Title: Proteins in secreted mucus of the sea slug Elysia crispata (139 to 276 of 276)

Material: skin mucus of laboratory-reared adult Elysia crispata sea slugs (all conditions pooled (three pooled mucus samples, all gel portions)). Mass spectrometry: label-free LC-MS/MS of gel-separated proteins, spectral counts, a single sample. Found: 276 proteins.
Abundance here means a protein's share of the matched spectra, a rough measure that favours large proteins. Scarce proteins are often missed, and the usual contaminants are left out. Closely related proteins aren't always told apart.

gene	name	amount (ppm)
RRG08_031738	Myosin tail domain-containing protein	1700
RRG08_012051	Peptidase M20 dimerisation domain-containing protein	1700
RRG08_027334	Small ribosomal subunit protein uS2	1700
RRG08_060825	Voltage-dependent anion-selective channel protein 2	1700
RRG08_017794	40S ribosomal protein S7	1700
RRG08_034742	Aspartate aminotransferase	1700
RRG08_051629	Calcium/calmodulin-dependent protein kinase II association-domain domain-containing protein	1600
RRG08_048975	Tubulin alpha chain	1600
RRG08_060718	Band 7 domain-containing protein	1600
RRG08_066182	EF-hand domain-containing protein	1600
RRG08_044111	EF-hand domain-containing protein	1600
RRG08_056550	Uncharacterized protein	1600
RRG08_026194	Aspartate aminotransferase	1600
RRG08_059199	Lethal giant larvae homologue 2 domain-containing protein	1600
RRG08_028778	NADH-cytochrome b5 reductase	1600
RRG08_016886	Actin-related protein 2/3 complex subunit	1600
RRG08_021411	Glucose-6-phosphate 1-dehydrogenase	1600
RRG08_015974	Glucose-6-phosphate isomerase	1600
RRG08_042255	GTP-binding nuclear protein	1600
RRG08_009683	RRM domain-containing protein	1400
RRG08_038002	Annexin	1400
RRG08_034473	Proteasome subunit alpha type	1400
RRG08_031808	Nicotinamide phosphoribosyltransferase	1400
RRG08_017763	Malate dehydrogenase	1400
RRG08_012589	NAD(P)-binding domain-containing protein	1400
RRG08_015009	ADP-ribosylation factor-like protein 8A	1400
RRG08_027219	Actin-related protein 2/3 complex subunit 5	1400
RRG08_002139	Tr-type G domain-containing protein	1400
RRG08_014433	Uncharacterized protein	1400
RRG08_016437	SH3 domain-binding glutamic acid-rich-like protein	1300
RRG08_006731	small monomeric GTPase	1300
RRG08_064710	Dynein light intermediate chain	1300
RRG08_037873	Small ribosomal subunit protein eS19	1300
RRG08_021945	UBC core domain-containing protein	1300
RRG08_064571	Glutamate dehydrogenase	1300
RRG08_065325	EF-hand domain-containing protein	1300
RRG08_000177	Transglutaminase-like domain-containing protein	1300
RRG08_044589	Calx-beta domain-containing protein	1300
RRG08_009735	40S ribosomal protein S4	1300
RRG08_016136	Prohibitin	1300
RRG08_044107	Sorting nexin-2	1300
RRG08_055133	Peptidyl-prolyl cis-trans isomerase	1300
RRG08_031216	Guanine nucleotide-binding protein G(O) subunit alpha	1300
RRG08_054464	IF rod domain-containing protein	1300
RRG08_042241	4-hydroxyphenylpyruvate dioxygenase	1200
RRG08_065671	Uncharacterized protein	1200
RRG08_004071	VWFD domain-containing protein	1200
RRG08_042495	Pyruvate dehydrogenase E1 component subunit alpha	1200
RRG08_025393	proteasome endopeptidase complex	1200
RRG08_020985	ATP synthase subunit b	1200
RRG08_024613	Rab6	1200
RRG08_008537	dihydropyrimidinase	1200
RRG08_032827	6-phosphogluconate dehydrogenase, decarboxylating	1200
RRG08_041868	Ras-related protein Rab-14	1200
RRG08_048420	EF-hand domain-containing protein	1000
RRG08_031739	Myosin motor domain-containing protein	1000
RRG08_002247	EF-hand domain-containing protein	1000
RRG08_029605	Thioredoxin peroxidase	1000
RRG08_052805	Large ribosomal subunit protein eL22	1000
RRG08_051623	Protein kinase domain-containing protein	1000
RRG08_036928	Cytochrome b5 heme-binding domain-containing protein	1000
RRG08_027813	Large ribosomal subunit protein eL38	1000
RRG08_043470	Cytosol aminopeptidase domain-containing protein	1000
RRG08_025135	Glutathione transferase	1000
RRG08_040925	RRM domain-containing protein	1000
RRG08_042643	Alpha-SNAP	1000
RRG08_049582	Small ribosomal subunit protein uS9	1000
RRG08_042259	Ras-related protein Rab-35	1000
RRG08_042651	Spectrin beta chain	1000
RRG08_013835	RNA helicase	1000
RRG08_002050	UDP-glucose 4-epimerase	1000
RRG08_047198	Mitochondrial-processing peptidase subunit beta	910
RRG08_030987	Proteasome subunit alpha type	910
RRG08_040573	Filamin	910
RRG08_038547	H15 domain-containing protein	910
RRG08_010596	isocitrate dehydrogenase (NADP(+))	910
RRG08_031074	EF-hand domain-containing protein	910
RRG08_008127	Plectin/eS10 N-terminal domain-containing protein	910
RRG08_064281	Serine/threonine-protein phosphatase	910
RRG08_058554	Bifunctional glutamate/proline--tRNA ligase	910
RRG08_023381	Dolichyl-diphosphooligosaccharide--protein glycosyltransferase 48 kDa subunit	910
RRG08_035303	Uncharacterized protein	910
RRG08_027664	Aconitate hydratase, mitochondrial	910
RRG08_044810	Uncharacterized protein	780
RRG08_056916	small monomeric GTPase	780
RRG08_061490	Phosphotransferase	780
RRG08_004526	Vacuolar proton pump subunit B	780
RRG08_057798	Phosphatase PP2A regulatory subunit A/Splicing factor 3B subunit 1-like HEAT repeat domain-containing protein	780
RRG08_061962	ATP synthase subunit gamma	780
RRG08_045949	Mitogen-activated protein kinase	780
RRG08_056113	protein disulfide-isomerase	780
RRG08_041710	Dynein light chain roadblock	780
RRG08_031016	Argininosuccinate synthase	780
RRG08_015630	Ras-related protein Rab-10	780
RRG08_002631	T-complex protein 1 subunit delta	780
RRG08_064682	Cytoplasmic dynein 1 intermediate chain 2	780
RRG08_030093	RRM domain-containing protein	650
RRG08_012981	Septin	650
RRG08_063695	Small ribosomal subunit protein RACK1	650
RRG08_043869	G8 domain-containing protein	650
RRG08_037151	Uncharacterized protein	650
RRG08_029293	Thioredoxin domain-containing protein	650
RRG08_042785	Proteasome subunit alpha type	650
RRG08_039541	Tektin	650
RRG08_016632	EF-hand domain-containing protein	650
RRG08_040575	Calponin-homology (CH) domain-containing protein	650
RRG08_048974	Tubulin alpha chain	650
RRG08_008533	Large ribosomal subunit protein uL14	650
RRG08_020263	Proteasome subunit alpha type	650
RRG08_011321	Tubulin alpha chain	650
RRG08_046772	Dihydropteridine reductase	520
RRG08_002952	cAMP-dependent protein kinase	520
RRG08_041721	Proteasome subunit alpha type	520
RRG08_019310	Acetyltransferase component of pyruvate dehydrogenase complex	520
RRG08_028438	UBC core domain-containing protein	520
RRG08_038605	TOM1-like protein 2	520
RRG08_012520	Drebrin-like protein	520
RRG08_045260	Lamin	520
RRG08_014111	Isocitrate dehydrogenase	520
RRG08_018957	Syntaxin-binding protein 1	520
RRG08_022230	PDZ domain-containing protein	520
RRG08_008496	H(+)-transporting two-sector ATPase	520
RRG08_009332	Uncharacterized protein	520
RRG08_064934	Prohibitin	520
RRG08_060865	Alpha-mannosidase	520
RRG08_045272	Glycine--tRNA ligase	520
RRG08_036431	Oligomycin sensitivity conferral protein	520
RRG08_003883	Pyruvate dehydrogenase E1 component subunit beta	390
RRG08_043323	Argininosuccinate lyase	390
RRG08_054354	Proteasome subunit alpha type	390
RRG08_036290	Uncharacterized protein	390
RRG08_036462	Ribosomal protein S6 kinase	390
RRG08_048254	Omega-crystallin	390
RRG08_018715	C2 domain-containing protein	390
RRG08_044901	TAR DNA-binding protein 43	390
RRG08_046641	Kinesin light chain	390
RRG08_026416	phosphoglucomutase (alpha-D-glucose-1,6-bisphosphate-dependent)	390
RRG08_010217	NIPSNAP domain-containing protein	390